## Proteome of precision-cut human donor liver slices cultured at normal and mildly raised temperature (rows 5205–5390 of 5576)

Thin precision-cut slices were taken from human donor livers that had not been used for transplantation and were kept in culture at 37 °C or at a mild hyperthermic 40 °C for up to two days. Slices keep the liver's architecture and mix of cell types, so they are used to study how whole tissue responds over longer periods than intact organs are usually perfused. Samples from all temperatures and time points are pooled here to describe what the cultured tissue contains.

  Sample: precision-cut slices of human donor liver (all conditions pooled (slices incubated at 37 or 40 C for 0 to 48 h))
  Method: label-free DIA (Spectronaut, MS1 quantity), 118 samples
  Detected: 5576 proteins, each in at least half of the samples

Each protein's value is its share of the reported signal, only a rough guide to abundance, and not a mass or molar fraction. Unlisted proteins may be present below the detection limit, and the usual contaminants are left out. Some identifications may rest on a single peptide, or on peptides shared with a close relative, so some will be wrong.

  MED24 – Mediator of RNA polymerase II transcription subunit 24; 2 ppm
  CTDP1 – RNA polymerase II subunit A C-terminal domain phosphatase; 2 ppm, found in 114 of 118
  TOMM34 – Mitochondrial import receptor subunit TOM34; 2 ppm, found in 117 of 118
  TTR – Transthyretin; 2 ppm, found in 75 of 118
  YJU2 – Splicing factor YJU2; 2 ppm, found in 113 of 118
  SERPINA7 – Thyroxine-binding globulin; 2 ppm, found in 92 of 118
  PTPN12 – Tyrosine-protein phosphatase non-receptor type 12; 2 ppm, found in 116 of 118
  MTIF2 – Translation initiation factor IF-2, mitochondrial; 1.9 ppm, found in 103 of 118
  AAAS – Aladin; 1.9 ppm, found in 109 of 118
  METTL13 – eEF1A lysine and N-terminal methyltransferase; 1.9 ppm, found in 112 of 118
  URB2 – Unhealthy ribosome biogenesis protein 2 homolog; 1.9 ppm, found in 95 of 118
  TIE1 – Tyrosine-protein kinase receptor Tie-1; 1.9 ppm, found in 115 of 118
  TMEM19 – Transmembrane protein 19; 1.9 ppm, found in 87 of 118
  PIGT – GPI-anchor transamidase component PIGT; 1.9 ppm, found in 108 of 118
  PDP1 – [Pyruvate dehydrogenase [acetyl-transferring]]-phosphatase 1, mitochondrial; 1.9 ppm, found in 80 of 118
  BIRC3 – Baculoviral IAP repeat-containing protein 3; 1.9 ppm, found in 106 of 118
  NUB1 – NEDD8 ultimate buster 1; 1.9 ppm, found in 86 of 118
  GALC – Galactocerebrosidase; 1.9 ppm, found in 94 of 118
  SESN2 – Sestrin-2; 1.9 ppm, found in 105 of 118
  NIFK – MKI67 FHA domain-interacting nucleolar phosphoprotein; 1.9 ppm, found in 75 of 118
  PPP1R13L – RelA-associated inhibitor; 1.9 ppm, found in 105 of 118
  CLN6 – Ceroid-lipofuscinosis neuronal protein 6; 1.9 ppm, found in 95 of 118
  MTMR9 – Myotubularin-related protein 9; 1.8 ppm, found in 69 of 118
  WWP2 – NEDD4-like E3 ubiquitin-protein ligase WWP2; 1.8 ppm, found in 114 of 118
  ZNF410 – Zinc finger protein 410; 1.8 ppm, found in 96 of 118
  LPCAT1 – Lysophosphatidylcholine acyltransferase 1; 1.8 ppm, found in 69 of 118
  ZNF552 – Zinc finger protein 552; 1.8 ppm, found in 101 of 118
  SIN3A – Paired amphipathic helix protein Sin3a; 1.8 ppm
  RBM42 – RNA-binding protein 42; 1.8 ppm, found in 67 of 118
  ATXN3 – Ataxin-3; 1.8 ppm, found in 104 of 118
  MCM5 – DNA replication licensing factor MCM5; 1.8 ppm, found in 109 of 118
  SDHAF1 – Succinate dehydrogenase assembly factor 1, mitochondrial; 1.8 ppm, found in 87 of 118
  PLAU – Urokinase-type plasminogen activator; 1.8 ppm, found in 76 of 118
  TNFRSF10B – Tumor necrosis factor receptor superfamily member 10B; 1.8 ppm, found in 95 of 118
  NCOA2 – Nuclear receptor coactivator 2; 1.8 ppm, found in 99 of 118
  IKBKB – Inhibitor of nuclear factor kappa-B kinase subunit beta; 1.8 ppm, found in 59 of 118
  SMPD3 – Sphingomyelin phosphodiesterase 3; 1.8 ppm, found in 80 of 118
  TTC1 – Tetratricopeptide repeat protein 1; 1.8 ppm, found in 99 of 118
  RPRD2 – Regulation of nuclear pre-mRNA domain-containing protein 2; 1.8 ppm, found in 98 of 118
  ABHD16B – ABHD16B; 1.8 ppm, found in 91 of 118
  SLC6A8 – Sodium- and chloride-dependent creatine transporter 1; 1.8 ppm, found in 98 of 118
  ATRX – Transcriptional regulator ATRX; 1.8 ppm, found in 87 of 118
  AP5B1 – AP-5 complex subunit beta-1; 1.8 ppm, found in 114 of 118
  PDZD8 – PDZ domain-containing protein 8; 1.8 ppm, found in 111 of 118
  LAMB3 – Laminin subunit beta-3; 1.8 ppm, found in 77 of 118
  GMPR – GMP reductase 1; 1.7 ppm, found in 114 of 118
  FPGS – Folylpolyglutamate synthase, mitochondrial; 1.7 ppm, found in 105 of 118
  MARK2 – Serine/threonine-protein kinase MARK2; 1.7 ppm, found in 117 of 118
  ARFRP1 – ADP-ribosylation factor-related protein 1; 1.7 ppm, found in 87 of 118
  CBLL1 – E3 ubiquitin-protein ligase Hakai; 1.7 ppm, found in 83 of 118
  BLNK – B-cell linker protein; 1.7 ppm, found in 61 of 118
  LIAS – Lipoyl synthase, mitochondrial; 1.7 ppm, found in 72 of 118
  MANBAL – Protein MANBAL; 1.7 ppm, found in 101 of 118
  BLTP3A – Bridge-like lipid transfer protein family member 3A; 1.7 ppm, found in 76 of 118
  GTF2F2 – General transcription factor IIF subunit 2; 1.7 ppm, found in 111 of 118
  UPF2 – Regulator of nonsense transcripts 2; 1.7 ppm, found in 109 of 118
  ADAMTSL4 – ADAMTS-like protein 4; 1.7 ppm, found in 108 of 118
  MVB12B – Multivesicular body subunit 12B; 1.7 ppm, found in 111 of 118
  CAMLG – Guided entry of tail-anchored proteins factor CAMLG; 1.7 ppm, found in 81 of 118
  POLR1A – DNA-directed RNA polymerase I subunit RPA1; 1.7 ppm
  LYAR – Cell growth-regulating nucleolar protein; 1.7 ppm, found in 104 of 118
  UNC93A – Protein unc-93 homolog A; 1.7 ppm, found in 68 of 118
  FUNDC1 – FUN14 domain-containing protein 1; 1.7 ppm, found in 109 of 118
  SERPINA5 – Plasma serine protease inhibitor; 1.7 ppm, found in 62 of 118
  MT1F – Metallothionein-1F; 1.7 ppm, found in 90 of 118
  PODXL – Podocalyxin; 1.6 ppm, found in 80 of 118
  INTS10 – Integrator complex subunit 10; 1.6 ppm, found in 110 of 118
  UNC13D – Protein unc-13 homolog D; 1.6 ppm, found in 111 of 118
  CSAD – Cysteine sulfinic acid decarboxylase; 1.6 ppm, found in 59 of 118
  EFEMP1 – EGF-containing fibulin-like extracellular matrix protein 1; 1.6 ppm, found in 80 of 118
  TH – Tyrosine 3-monooxygenase; 1.6 ppm, found in 96 of 118
  IMPA2 – Inositol monophosphatase 2; 1.6 ppm, found in 74 of 118
  FBXL20 – F-box/LRR-repeat protein 20; 1.6 ppm, found in 115 of 118
  DTD1 – D-aminoacyl-tRNA deacylase 1; 1.6 ppm, found in 61 of 118
  DOP1B – Protein DOP1B; 1.6 ppm, found in 97 of 118
  RABL2A/RABL2B – Rab-like protein 2A; 1.6 ppm, found in 109 of 118
  COX17 – Cytochrome c oxidase copper chaperone; 1.6 ppm, found in 90 of 118
  DNAAF10 – Dynein axonemal assembly factor 10; 1.6 ppm, found in 99 of 118
  MCM7 – DNA replication licensing factor MCM7; 1.6 ppm, found in 96 of 118
  ZC3H4 – Zinc finger CCCH domain-containing protein 4; 1.6 ppm, found in 82 of 118
  TRADD – Tumor necrosis factor receptor type 1-associated DEATH domain protein; 1.6 ppm, found in 80 of 118
  DOCK10 – Dedicator of cytokinesis protein 10; 1.6 ppm, found in 102 of 118
  RRP15 – RRP15-like protein; 1.5 ppm, found in 109 of 118
  EHBP1L1 – EH domain-binding protein 1-like protein 1; 1.5 ppm, found in 116 of 118
  TTC7A – Tetratricopeptide repeat protein 7A; 1.5 ppm, found in 114 of 118
  MICALL1 – MICAL-like protein 1; 1.5 ppm, found in 101 of 118
  TRIO – Triple functional domain protein; 1.5 ppm, found in 115 of 118
  YLPM1 – YLP motif-containing protein 1; 1.5 ppm, found in 70 of 118
  PGLYRP1 – Peptidoglycan recognition protein 1; 1.5 ppm, found in 96 of 118
  TEP1 – Telomerase protein component 1; 1.5 ppm, found in 112 of 118
  FLT1 – Vascular endothelial growth factor receptor 1; 1.5 ppm, found in 90 of 118
  IL37 – Interleukin-37; 1.5 ppm, found in 68 of 118
  VIPR1 – Vasoactive intestinal polypeptide receptor 1; 1.5 ppm, found in 63 of 118
  C17orf75 – Protein Njmu-R1; 1.5 ppm, found in 95 of 118
  MAP4K3 – Mitogen-activated protein kinase kinase kinase kinase 3; 1.5 ppm, found in 80 of 118
  HSPA12A – Heat shock 70 kDa protein 12A; 1.5 ppm, found in 108 of 118
  KAT6A – Histone acetyltransferase KAT6A; 1.5 ppm, found in 102 of 118
  LAGE3 – EKC/KEOPS complex subunit LAGE3; 1.5 ppm, found in 101 of 118
  ZNF334 – Zinc finger protein 334; 1.5 ppm, found in 97 of 118
  MSL2 – E3 ubiquitin-protein ligase MSL2; 1.5 ppm, found in 76 of 118
  ALKBH2 – DNA oxidative demethylase ALKBH2; 1.4 ppm, found in 112 of 118
  RAB3A – Ras-related protein Rab-3A; 1.4 ppm, found in 84 of 118
  NIBAN1 – Protein Niban 1; 1.4 ppm, found in 95 of 118
  AAR2 – Protein AAR2 homolog; 1.4 ppm, found in 102 of 118
  SRSF4 – Serine/arginine-rich splicing factor 4; 1.4 ppm, found in 116 of 118
  MFSD9 – Major facilitator superfamily domain-containing protein 9; 1.4 ppm, found in 115 of 118
  UBAC1 – Ubiquitin-associated domain-containing protein 1; 1.4 ppm, found in 108 of 118
  CDHR5 – Cadherin-related family member 5; 1.4 ppm, found in 94 of 118
  TANC1 – Protein TANC1; 1.4 ppm, found in 97 of 118
  ADAM17 – Disintegrin and metalloproteinase domain-containing protein 17; 1.4 ppm, found in 102 of 118
  THBD – Thrombomodulin; 1.4 ppm, found in 91 of 118
  POLR1B – DNA-directed RNA polymerase I subunit RPA2; 1.4 ppm, found in 95 of 118
  RETN – Resistin; 1.4 ppm, found in 67 of 118
  NR2C2AP – Nuclear receptor 2C2-associated protein; 1.4 ppm, found in 105 of 118
  RELB – Transcription factor RelB; 1.3 ppm, found in 71 of 118
  CNOT10 – CCR4-NOT transcription complex subunit 10; 1.3 ppm, found in 104 of 118
  SLC15A3 – Solute carrier family 15 member 3; 1.3 ppm, found in 114 of 118
  EIF1B – Eukaryotic translation initiation factor 1b; 1.3 ppm, found in 102 of 118
  TMPRSS6 – Transmembrane protease serine 6; 1.3 ppm, found in 117 of 118
  MRPS6 – Small ribosomal subunit protein bS6m; 1.3 ppm, found in 82 of 118
  RNFT1 – E3 ubiquitin-protein ligase RNFT1; 1.3 ppm, found in 105 of 118
  MCRIP2 – MAPK regulated corepressor interacting protein 2; 1.3 ppm, found in 101 of 118
  FAT1 – Protocadherin Fat 1; 1.3 ppm, found in 73 of 118
  TTC27 – Tetratricopeptide repeat protein 27; 1.3 ppm, found in 67 of 118
  FLNC – Filamin-C; 1.3 ppm, found in 73 of 118
  CADPS2/CADPS – Calcium-dependent secretion activator 2; 1.3 ppm, found in 98 of 118
  KANK3 – KN motif and ankyrin repeat domain-containing protein 3; 1.3 ppm, found in 112 of 118
  ST3GAL4 – CMP-N-acetylneuraminate-beta-galactosamide-alpha-2,3-sialyltransferase 4; 1.3 ppm, found in 83 of 118
  MLX – Max-like protein X; 1.3 ppm, found in 96 of 118
  RNF31 – E3 ubiquitin-protein ligase RNF31; 1.3 ppm, found in 116 of 118
  AP5S1 – AP-5 complex subunit sigma-1; 1.3 ppm, found in 91 of 118
  GRIN2A – Glutamate receptor ionotropic, NMDA 2A; 1.3 ppm
  CD99 – CD99 antigen; 1.2 ppm, found in 97 of 118
  XAF1 – XIAP-associated factor 1; 1.2 ppm, found in 73 of 118
  NHSL1 – NHS-like protein 1; 1.2 ppm, found in 90 of 118
  APBB2 – Amyloid beta precursor protein binding family B member 2; 1.2 ppm, found in 107 of 118
  BRAT1 – Integrator complex assembly factor BRAT1; 1.2 ppm, found in 100 of 118
  CPNE5 – Copine-5; 1.2 ppm, found in 92 of 118
  HSPA2 – Heat shock-related 70 kDa protein 2; 1.2 ppm, found in 96 of 118
  ME3 – NADP-dependent malic enzyme, mitochondrial; 1.2 ppm, found in 85 of 118
  ARPP19 – cAMP-regulated phosphoprotein 19; 1.2 ppm, found in 76 of 118
  UPRT – Uracil phosphoribosyltransferase homolog; 1.2 ppm, found in 86 of 118
  AHR – Aryl hydrocarbon receptor; 1.2 ppm, found in 78 of 118
  SLC43A2 – Large neutral amino acids transporter small subunit 4; 1.2 ppm, found in 92 of 118
  L1CAM – Neural cell adhesion molecule L1; 1.2 ppm, found in 85 of 118
  SLC4A1AP – Kanadaptin; 1.2 ppm, found in 115 of 118
  PRP4K – Serine/threonine-protein kinase PRP4 homolog; 1.2 ppm, found in 113 of 118
  MRPS11 – Small ribosomal subunit protein uS11m; 1.2 ppm, found in 92 of 118
  MARVELD2 – MARVEL domain-containing protein 2; 1.2 ppm, found in 116 of 118
  CHTF18 – Chromosome transmission fidelity protein 18 homolog; 1.1 ppm, found in 79 of 118
  REPS2 – RalBP1-associated Eps domain-containing protein 2; 1.1 ppm, found in 90 of 118
  NCF1B/NCF1C/NCF1 – Putative neutrophil cytosol factor 1B; 1.1 ppm, found in 82 of 118
  FAM169A – Soluble lamin-associated protein of 75 kDa; 1.1 ppm, found in 93 of 118
  PICK1 – PRKCA-binding protein; 1.1 ppm, found in 61 of 118
  ABCA10 – ATP-binding cassette sub-family A member 10; 1.1 ppm, found in 73 of 118
  CNOT4 – CCR4-NOT transcription complex subunit 4; 1.1 ppm, found in 108 of 118
  KTI12 – Protein KTI12 homolog; 1.1 ppm, found in 106 of 118
  PLD2 – Phospholipase D2; 1.1 ppm, found in 87 of 118
  ITGA7 – Integrin alpha-7; 1.1 ppm, found in 69 of 118
  ANK3 – Ankyrin-3; 1.1 ppm, found in 99 of 118
  ZRANB3 – DNA annealing helicase and endonuclease ZRANB3; 1.1 ppm, found in 101 of 118
  SLC49A4 – Solute carrier family 49 member 4; 1.1 ppm, found in 82 of 118
  SHROOM1 – Protein Shroom1; 1.1 ppm, found in 80 of 118
  NCAPD3 – Condensin-2 complex subunit D3; 1.1 ppm, found in 94 of 118
  CDC42BPA – Serine/threonine-protein kinase MRCK alpha; 1.1 ppm, found in 71 of 118
  URB1 – Nucleolar pre-ribosomal-associated protein 1; 1.1 ppm, found in 69 of 118
  RCSD1 – CapZ-interacting protein; 1.1 ppm, found in 89 of 118
  CFAP47 – Cilia- and flagella-associated protein 47; 1.1 ppm, found in 113 of 118
  NME7 – Nucleoside diphosphate kinase homolog 7; 1.1 ppm, found in 75 of 118
  UEVLD – Ubiquitin-conjugating enzyme E2 variant 3; 1.1 ppm, found in 84 of 118
  ATP5IF1 – ATPase inhibitor, mitochondrial; 1 ppm, found in 96 of 118
  ANKS1A – Ankyrin repeat and SAM domain-containing protein 1A; 1 ppm, found in 109 of 118
  ANGPTL2 – Angiopoietin-related protein 2; 1 ppm, found in 70 of 118
  RNASEL – 2-5A-dependent ribonuclease; 1 ppm, found in 90 of 118
  NENF – Neudesin; 1 ppm, found in 59 of 118
  CSNK1G2/CSNK1G3 – Casein kinase I isoform gamma-2; 1 ppm, found in 85 of 118
  DNM3 – Dynamin-3; 1 ppm, found in 69 of 118
  MLKL – Mixed lineage kinase domain-like protein; 0.99 ppm, found in 63 of 118
  PCOLCE – Procollagen C-endopeptidase enhancer 1; 0.99 ppm, found in 60 of 118
  ITPRIP – Inositol 1,4,5-trisphosphate receptor-interacting protein; 0.98 ppm, found in 86 of 118
  UBE2E2 – Ubiquitin-conjugating enzyme E2 E2; 0.98 ppm, found in 89 of 118
  PSTPIP2 – Proline-serine-threonine phosphatase-interacting protein 2; 0.97 ppm, found in 90 of 118
  TMEM8B – Transmembrane protein 8B; 0.97 ppm, found in 95 of 118
  ERN1 – Serine/threonine-protein kinase/endoribonuclease IRE1; 0.96 ppm, found in 97 of 118
  RRM1 – Ribonucleoside-diphosphate reductase large subunit; 0.95 ppm, found in 99 of 118
  PRNP – Major prion protein; 0.94 ppm, found in 96 of 118